Title: PC 40:2

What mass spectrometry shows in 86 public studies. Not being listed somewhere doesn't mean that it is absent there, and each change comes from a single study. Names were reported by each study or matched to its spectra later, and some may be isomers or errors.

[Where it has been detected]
  liver (Mus musculus): 13 studies
  blood plasma (Homo sapiens): 9 studies
  blood serum (Homo sapiens): 7 studies
  blood plasma (Mus musculus): 5 studies
  skeletal muscle (Mus musculus): 4 studies
  blood serum (Mus musculus): 4 studies
  blood plasma (Rattus norvegicus): 4 studies
  sciatic nerve (Mus musculus): 3 studies
  blood serum (Rattus norvegicus): 3 studies
  Huh-7 Lok cells (Homo sapiens): 2 studies
  kidney (Mus musculus): 2 studies
  retina (Mus musculus): 2 studies
  cerebral cortex (Mus musculus): 2 studies
  lung (Mus musculus): 2 studies
  brain (Mus musculus): 2 studies
  liver (Rattus norvegicus): 2 studies
  eggs (Aedes albopictus): 1 study
  bulb (Allium sativum): 1 study
  leaf (Arabidopsis thaliana): 1 study
  root (Arabidopsis thaliana): 1 study
  blood serum (Bos taurus): 1 study
  skeletal muscle (Danio rerio): 1 study
  head (Drosophila melanogaster): 1 study
  HEK293 cells (Homo sapiens): 1 study
  Huh7 cells (Homo sapiens): 1 study
  skeletal muscle (Homo sapiens): 1 study
  muscle (Homo sapiens): 1 study
  BT-549 cells (Homo sapiens): 1 study
  melanoma xenograft tumor (Homo sapiens with Mus musculus): 1 study
  esophagus (Homo sapiens): 1 study
  prostate (Homo sapiens): 1 study
  22Rv1 cells (Homo sapiens): 1 study
  induced pluripotent stem cells (Homo sapiens): 1 study
  pluripotent stem cells (Homo sapiens): 1 study
  definitive endoderm (Homo sapiens): 1 study
  anterior foregut endoderm (Homo sapiens): 1 study
  lung progenitor cells (Homo sapiens): 1 study
  HCT116 cells (Homo sapiens): 1 study
  brain organoids (Homo sapiens): 1 study
  HepG2 cells (Homo sapiens): 1 study
  prostate cell lines (Homo sapiens): 1 study
  HEK293T cells (Homo sapiens): 1 study
  A375 cells (Homo sapiens): 1 study
  feces (Homo sapiens): 1 study
  MIA PaCa-2 cells (Homo sapiens): 1 study
  frontal cortex (Homo sapiens): 1 study
  blood (Homo sapiens): 1 study
  foreskin fibroblasts (Homo sapiens with human cytomegalovirus): 1 study
  foreskin fibroblasts (Homo sapiens): 1 study
  foreskin fibroblasts (Homo sapiens with Human betaherpesvirus 5): 1 study
  umbilical vein endothelial cells (Homo sapiens): 1 study
  ARPE-19 cells (Homo sapiens): 1 study
  MRC-5 cells (Homo sapiens): 1 study
  MRC-9 cells (Homo sapiens): 1 study
  foreskin fibroblasts (Human betaherpesvirus 5): 1 study
  umbilical vein endothelial cells (Human betaherpesvirus 5): 1 study
  ARPE-19 cells (Human betaherpesvirus 5): 1 study
  MRC-5 cells (Human betaherpesvirus 5): 1 study
  MRC-9 cells (Human betaherpesvirus 5): 1 study
  leaf (Lactuca sativa): 1 study
  adrenal gland (Mus musculus): 1 study
  eye (Mus musculus): 1 study
  small intestine (Mus musculus): 1 study
  testis (Mus musculus): 1 study
  dorsal root ganglion (Mus musculus): 1 study
  epididymal adipose tissue (Mus musculus): 1 study
  optic nerve (Mus musculus): 1 study
  RAW264.7 cells (Mus musculus): 1 study
  C2C12 cells (Mus musculus): 1 study
  lung airways (Mus musculus): 1 study
  lung (Mus musculus with Mycobacterium tuberculosis): 1 study
  spinal cord (Mus musculus): 1 study
  heart (Mus musculus): 1 study
  mPDAC1 cells (Mus musculus): 1 study
  pancreatic cancer cells (Mus musculus): 1 study
  feces (Mus musculus): 1 study
  leaf (Ocimum basilicum): 1 study
  blood serum (Oncorhynchus mykiss): 1 study
  supraspinatus muscle (Rattus norvegicus): 1 study
  distal colon (Rattus norvegicus): 1 study
  colon (Rattus norvegicus): 1 study
  intestinal neoplasm (Rattus norvegicus): 1 study
  hippocampus (Rattus norvegicus): 1 study
  heart (Rattus norvegicus): 1 study
  kidney (Rattus norvegicus): 1 study
  lung (Rattus norvegicus): 1 study
  cultured cells (Trypanosoma brucei brucei): 1 study

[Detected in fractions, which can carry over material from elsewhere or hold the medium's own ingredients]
  culture medium (Cricetulus griseus): 1 study
  endometrial mesenchymal stem cells, culture medium (Homo sapiens): 1 study
  frontal cortex, extracellular vesicles (Homo sapiens): 1 study
  RAW264.7 cells, dense microsomes (Mus musculus): 1 study
  RAW264.7 cells, mitochondria (Mus musculus): 1 study
  RAW264.7 cells, nucleus (Mus musculus): 1 study
  skeletal muscle, mitochondria (Mus musculus): 1 study

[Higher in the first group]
  LCT-MCT ketogenic diet vs control diet, in plasma of mice bearing WM3311 human melanoma xenografts: 1.7-fold (n=10)
  long-chain triglyceride ketogenic diet vs control diet, in plasma of mice bearing WM47 human melanoma xenografts: 1.6-fold (n=7)
  LCT-MCT ketogenic diet vs control diet, in plasma of mice bearing WM47 human melanoma xenografts: 1.7-fold (n=7)
  PTEN and TP53 knockout vs wild type, both 1 month old, in human iPSC-derived brain organoids: 1.5-fold (n=5)
  lipid-depleted vs lipid-replete serum, in RPMI, in KrasG12D; Trp53-null mouse pancreatic ductal adenocarcinoma cells (mPDAC1) cultured in RPMI-1640: 1.6-fold (n=3)
  GNB1 siRNA knockdown vs negative control siRNA, in differentiated human subcutaneous adipocytes from cultured primary preadipocytes: 1.6-fold (n=3)
  Fads2 knockout vs wild type, in testis of 8-10 week old male C57BL/6J mice: 2.6-fold (n=3)

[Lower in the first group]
  db/db diabetic vs db/m control, in blood plasma of mice: 2-fold (n=5)
  high-fat diet vs chow diet, both with plain water, in serum of adult male C57BL/6 mice: 3.6-fold (n=11)
  fasted vs fed in TgL mice after tamoxifen, in serum of adult mice: 1.6-fold (n=4)
  Cre-positive (Myrf loss) vs Cre-negative, 6 weeks after tamoxifen, in brain of Plp1-iCKO-Myrf mice: 1.5-fold (n=3)
  Cre-positive (Myrf loss) vs Cre-negative, 12 weeks after tamoxifen, in brain of Plp1-iCKO-Myrf mice: 2.1-fold (n=5)
  Cre-positive (Myrf loss) vs Cre-negative, 18 weeks after tamoxifen, in brain of Plp1-iCKO-Myrf mice: 2-fold (n=6)
  MMV689028 (0.5 µM, 5 h) vs DMSO, in cultured bloodstream-form Trypanosoma brucei brucei strain 427 cells: 1.8-fold (n=4)
  MMV689029 (0.5 µM, 5 h) vs DMSO, in cultured bloodstream-form Trypanosoma brucei brucei strain 427 cells: 1.9-fold (n=4)
  macrophage Hif1a knockout vs wild type, maternal high-fat diet and control diet for offspring, in liver of adult male C57BL/6 mice: 1.7-fold (n=5)
  alpha-eleostearic acid (50 uM, 24 h) vs vehicle, in TIFM, in mouse pancreatic ductal adenocarcinoma mPDAC1 cells cultured in tumor interstitial fluid medium (TIFM): 1.5-fold (n=3)
  tung oil-BSA vs fatty acid-free BSA, cells in TIFM, in mouse mPDAC1 pancreatic cancer cells cultured in TIFM (tumor interstitial fluid medium): 1.8-fold (n=3)
  arginine supplementation (1.149 mM) vs none, in TIFM with lipid-replete serum, in KrasG12D; Trp53-null mouse pancreatic ductal adenocarcinoma cells (mPDAC1) cultured in TIFM supplemented with 1.149 mM arginine vs KrasG12D; Trp53-null mouse pancreatic ductal adenocarcinoma cells (mPDAC1) cultured in TIFM: 1.7-fold (n=3)
  Cre-positive (Myrf loss) vs Cre-negative, 12 weeks after tamoxifen, in spinal cord of Plp1-iCKO-Myrf mice: 4-fold (n=5)
  Cre-positive (Myrf loss) vs Cre-negative, 18 weeks after tamoxifen, in spinal cord of Plp1-iCKO-Myrf mice: 3.5-fold (n=8)
  Cre-positive (Myrf loss) vs Cre-negative, 24 weeks after tamoxifen, in spinal cord of Plp1-iCKO-Myrf mice: 2.6-fold (n=3)